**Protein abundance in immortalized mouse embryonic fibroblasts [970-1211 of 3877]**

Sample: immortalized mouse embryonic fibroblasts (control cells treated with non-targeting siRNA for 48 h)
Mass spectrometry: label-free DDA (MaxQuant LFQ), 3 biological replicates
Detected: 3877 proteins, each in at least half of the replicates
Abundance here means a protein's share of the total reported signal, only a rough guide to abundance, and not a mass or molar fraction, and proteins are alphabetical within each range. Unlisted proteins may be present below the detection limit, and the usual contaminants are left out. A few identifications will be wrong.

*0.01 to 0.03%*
Symbol	Name
Acadvl	Very long-chain specific acyl-CoA dehydrogenase, mitochondrial
Acat1	Acetyl-CoA acetyltransferase, mitochondrial
Acsl4	Long-chain-fatty-acid--CoA ligase 4
Adrm1	Proteasomal ubiquitin receptor ADRM1
Aifm1	Apoptosis-inducing factor 1, mitochondrial
Ak2	Adenylate kinase 2, mitochondrial
Anxa11	Annexin A11
Ap3b1	AP-3 complex subunit beta-1
Ap3d1	AP-3 complex subunit delta-1
Arglu1	Arginine and glutamate-rich protein 1
Arl3	ADP-ribosylation factor-like protein 3
Arpc3	Actin-related protein 2/3 complex subunit 3
Arpc5	Actin-related protein 2/3 complex subunit 5
Arpp19	cAMP-regulated phosphoprotein 19
Asah1	Acid ceramidase
Atox1	Copper transport protein ATOX1
Atp1b3	Sodium/potassium-transporting ATPase subunit beta-3
Atp5pb	ATP synthase peripheral stalk subunit b, mitochondrial
Bag3	BAG family molecular chaperone regulator 3
Bcas2	Pre-mRNA-splicing factor SPF27
Bcat1	Branched-chain-amino-acid aminotransferase, cytosolic
Bicd2	Protein bicaudal D homolog 2
Bod1l	Biorientation of chromosomes in cell division protein 1-like 1
C1qbp	Complement component 1 Q subcomponent-binding protein, mitochondrial
Camk2d	Calcium/calmodulin-dependent protein kinase type II subunit delta
Capn1	Calpain-1 catalytic subunit
Carm1	Histone-arginine methyltransferase CARM1
Casp3	Caspase-3
Cav1	Caveolin-1
Cbfb	Core-binding factor subunit beta
Ccar1	Cell division cycle and apoptosis regulator protein 1
Cd151	CD151 antigen
Cd63	CD63 antigen
Cdk2	Cyclin-dependent kinase 2
Cdk4	Cyclin-dependent kinase 4
Cdkn2a	Tumor suppressor ARF
Cep55	Centrosomal protein of 55 kDa
Chaf1a	Chromatin assembly factor 1 subunit A
Cherp	Calcium homeostasis endoplasmic reticulum protein
Ciapin1	Anamorsin
Cip2a	Protein CIP2A
Clta	Clathrin light chain A
Cmpk1	UMP-CMP kinase
Cnbp	CCHC-type zinc finger nucleic acid binding protein
Cnot1	CCR4-NOT transcription complex subunit 1
Cops5	COP9 signalosome complex subunit 5
Cops6	COP9 signalosome complex subunit 6
Copz1	Coatomer subunit zeta-1
Cox17	Cytochrome c oxidase copper chaperone
Cox4i1	Cytochrome c oxidase subunit 4 isoform 1, mitochondrial
Cox5a	Cytochrome c oxidase subunit 5A, mitochondrial
Cox5b	Cytochrome c oxidase subunit 5B, mitochondrial
Csnk2b	Casein kinase II subunit beta
Cstf2	Cleavage stimulation factor subunit 2
Ctnnb1	Catenin beta-1
Ctnnbl1	Beta-catenin-like protein 1
Ctsa	Lysosomal protective protein
Cul1	Cullin-1
Cul2	Cullin-2
Cul3	Cullin-3
Cyp51a1	Lanosterol 14-alpha demethylase
Dcakd	Dephospho-CoA kinase domain-containing protein
Ddah1	N(G),N(G)-dimethylarginine dimethylaminohydrolase 1
Ddah2	Putative hydrolase DDAH2
Ddx18	ATP-dependent RNA helicase DDX18
Ddx27	Probable ATP-dependent RNA helicase DDX27
Ddx46	Probable ATP-dependent RNA helicase DDX46
Dhfr	Dihydrofolate reductase
Dnajb1	DnaJ homolog subfamily B member 1
Dnajc2	DnaJ homolog subfamily C member 2
Dnpep	Aspartyl aminopeptidase
Drg2	Developmentally-regulated GTP-binding protein 2
Dynll1	Dynein light chain 1, cytoplasmic
Eef1e1	Eukaryotic translation elongation factor 1 epsilon-1
Eif1ax	Eukaryotic translation initiation factor 1A, X-chromosomal
Erp44	Endoplasmic reticulum resident protein 44
Etfb	Electron transfer flavoprotein subunit beta
Fam98a	Protein FAM98A
Fhl1	Four and a half LIM domains protein 1
Fkbp5	Peptidyl-prolyl cis-trans isomerase FKBP5
Fkbp9	Peptidyl-prolyl cis-trans isomerase FKBP9
Gapvd1	GTPase-activating protein and VPS9 domain-containing protein 1
Gfm1	Elongation factor G, mitochondrial
Gfus	GDP-L-fucose synthase
Gigyf2	GRB10-interacting GYF protein 2
Glod4	Glyoxalase domain-containing protein 4
Gmds	GDP-mannose 4,6 dehydratase
Gmfb	Glia maturation factor beta
Gnas	Guanine nucleotide-binding protein G(s) subunit alpha isoforms short
Gnl3	Guanine nucleotide-binding protein-like 3
Gns	N-acetylglucosamine-6-sulfatase
Grb2	Growth factor receptor-bound protein 2
Grwd1	Glutamate-rich WD repeat-containing protein 1
Gtpbp4	GTP-binding protein 4
H1-5	Histone H1.5
Hadha	Trifunctional enzyme subunit alpha, mitochondrial
Hells	Lymphocyte-specific helicase
Hgs	Hepatocyte growth factor-regulated tyrosine kinase substrate
Hmga1	High mobility group protein HMG-I/HMG-Y
Hmgn2	Non-histone chromosomal protein HMG-17
Hnrnpdl	Heterogeneous nuclear ribonucleoprotein D-like
Hsd17b12	Very-long-chain 3-oxoacyl-CoA reductase
Hspa14	Heat shock 70 kDa protein 14
Hspa1b/Hspa1a	Heat shock 70 kDa protein 1B
Hspa4l	Heat shock 70 kDa protein 4L
Idh3g	Isocitrate dehydrogenase [NAD] subunit gamma 1, mitochondrial
Igf2bp2	Insulin-like growth factor 2 mRNA-binding protein 2
Igf2bp3	Insulin-like growth factor 2 mRNA-binding protein 3
Klc1	Kinesin light chain 1
Kpna6	Importin subunit alpha-7
Lamb1	Laminin subunit beta-1
Lamc1	Laminin subunit gamma-1
Lamp1	Lysosome-associated membrane glycoprotein 1
Larp4	La-related protein 4
Macf1	Microtubule-actin cross-linking factor 1, isoforms 1/2/3/4
Macroh2a1	Core histone macro-H2A.1
Mad2l1	Mitotic spindle assembly checkpoint protein MAD2A
Manf	Mesencephalic astrocyte-derived neurotrophic factor
Map1s	Microtubule-associated protein 1S
Memo1	Protein MEMO1
Mfge8	Lactadherin
Mprip	Myosin phosphatase Rho-interacting protein
Mri1	Methylthioribose-1-phosphate isomerase
Mrto4	mRNA turnover protein 4 homolog
Mthfd2	Bifunctional methylenetetrahydrofolate dehydrogenase/cyclohydrolase, mitochondrial
Mtr	Methionine synthase
Myo18a	Unconventional myosin-XVIIIa
Myo1b	Unconventional myosin-Ib
Myo5a	Unconventional myosin-Va
Naa10	N-alpha-acetyltransferase 10
Naa50	N-alpha-acetyltransferase 50
Nae1	NEDD8-activating enzyme E1 regulatory subunit
Ncbp1	Nuclear cap-binding protein subunit 1
Ndrg1	Protein NDRG1
Nfkb2	Nuclear factor NF-kappa-B p100 subunit
Nhlrc2	NHL repeat-containing protein 2
Nip7	60S ribosome subunit biogenesis protein NIP7 homolog
Nln	Neurolysin, mitochondrial
Nop16	Nucleolar protein 16
Nudcd1	NudC domain-containing protein 1
Nudt21	Cleavage and polyadenylation specificity factor subunit 5
Nudt5	ADP-sugar pyrophosphatase
Nup50	Nuclear pore complex protein Nup50
Nup62	Nuclear pore glycoprotein p62
Nutf2	Nuclear transport factor 2
Nxf1	Nuclear RNA export factor 1
Ostf1	Osteoclast-stimulating factor 1
Oxct1	Succinyl-CoA:3-ketoacid coenzyme A transferase 1, mitochondrial
Pafah1b3	Platelet-activating factor acetylhydrolase IB subunit alpha1
Palld	Palladin
Parva	Alpha-parvin
Pcolce	Procollagen C-endopeptidase enhancer 1
Pdcd5	Programmed cell death protein 5
Pea15	Astrocytic phosphoprotein PEA-15
Pes1	Pescadillo homolog
Pfdn6	Prefoldin subunit 6
Pin1	Peptidyl-prolyl cis-trans isomerase NIMA-interacting 1
Pitpnb	Phosphatidylinositol transfer protein beta isoform
Pla2g4a	Cytosolic phospholipase A2
Plod3	Multifunctional procollagen lysine hydroxylase and glycosyltransferase LH3
Plrg1	Pleiotropic regulator 1
Plxnb2	Plexin-B2
Poldip3	Polymerase delta-interacting protein 3
Ppfibp1	Liprin-beta-1
Ppic	Peptidyl-prolyl cis-trans isomerase C
Ppp2r5c	Serine/threonine-protein phosphatase 2A 56 kDa regulatory subunit gamma isoform
Ppp6c	Serine/threonine-protein phosphatase 6 catalytic subunit
Prdx3	Thioredoxin-dependent peroxide reductase, mitochondrial
Prdx5	Peroxiredoxin-5, mitochondrial
Prkaca	cAMP-dependent protein kinase catalytic subunit alpha
Prkar1a	cAMP-dependent protein kinase type I-alpha regulatory subunit
Prkar2a	cAMP-dependent protein kinase type II-alpha regulatory subunit
Prpsap1	Phosphoribosyl pyrophosphate synthase-associated protein 1
Psmb4	Proteasome subunit beta type-4
Pum3	Pumilio homolog 3
Pwp2	Periodic tryptophan protein 2 homolog
Pycr2	Pyrroline-5-carboxylate reductase 2
Rab2a/Rab2b	Ras-related protein Rab-2A
Rad23b	UV excision repair protein RAD23 homolog B
Rad50	DNA repair protein RAD50
Rai14	Ankycorbin
Rfc4	Replication factor C subunit 4
Rfc5	Replication factor C subunit 5
Rnps1	RNA-binding protein with serine-rich domain 1
Rpa1	Replication protein A 70 kDa DNA-binding subunit
Rpl38	Large ribosomal subunit protein eL38
Rps6ka3	Ribosomal protein S6 kinase alpha-3
Rrm2	Ribonucleoside-diphosphate reductase subunit M2
Rrp12	RRP12-like protein
Rrp9	U3 small nucleolar RNA-interacting protein 2
Sarnp	SAP domain-containing ribonucleoprotein
Sbds	Ribosome maturation protein SBDS
Sec23a	Protein transport protein Sec23A
Sec23ip	SEC23-interacting protein
Seh1l	Nucleoporin SEH1
Septin8	Septin-8
Sf3a2	Splicing factor 3A subunit 2
Sf3b5	Splicing factor 3B subunit 5
Sgta	Small glutamine-rich tetratricopeptide repeat-containing protein alpha
Sh3gl1	Endophilin-A2
Slc25a24	Mitochondrial adenyl nucleotide antiporter SLC25A24
Smarca4	SWI/SNF-related matrix-associated actin-dependent regulator of chromatin subfamily A member 4
Snrpa	U1 small nuclear ribonucleoprotein A
Snrpa1	U2 small nuclear ribonucleoprotein A'
Snw1	SNW domain-containing protein 1
Snx5	Sorting nexin-5
Sod2	Superoxide dismutase [Mn], mitochondrial
Specc1	Cytospin-B
Sri	Sorcin
Srsf10	Serine/arginine-rich splicing factor 10
Stag2	Cohesin subunit SA-2
Stat3	Signal transducer and activator of transcription 3
Syap1	Synapse-associated protein 1
Sympk	Symplekin
Tbc1d15	TBC1 domain family member 15
Tbcb	Tubulin-folding cofactor B
Tbcd	Tubulin-specific chaperone D
Tcea1	Transcription elongation factor A protein 1
Thoc2	THO complex subunit 2
Timm13	Mitochondrial import inner membrane translocase subunit Tim13
Tmsb10/Tmsb4x	Thymosin beta-10
Tnpo3	Transportin-3
Tpx2	Targeting protein for Xklp2
Trap1	Heat shock protein 75 kDa, mitochondrial
Tsr1	Pre-rRNA-processing protein TSR1 homolog
Txlna	Alpha-taxilin
Tyms	Thymidylate synthase
Ube2c	Ubiquitin-conjugating enzyme E2 C
Ube2k	Ubiquitin-conjugating enzyme E2 K
Ube4b	Ubiquitin conjugation factor E4 B
Ubtf	Nucleolar transcription factor 1
Uchl5	Ubiquitin carboxyl-terminal hydrolase isozyme L5
Ugp2	UTP--glucose-1-phosphate uridylyltransferase
Usp15	Ubiquitin carboxyl-terminal hydrolase 15
Utp20	Small subunit processome component 20 homolog
Vdac3	Non-selective voltage-gated ion channel VDAC3
Vps26b	Vacuolar protein sorting-associated protein 26B
Wdr12	Ribosome biogenesis protein WDR12
Wdr6	tRNA (34-2'-O)-methyltransferase regulator WDR6
Wdr82	WD repeat-containing protein 82
Ythdf3	YTH domain-containing family protein 3
Zc3hav1	Zinc finger CCCH-type antiviral protein 1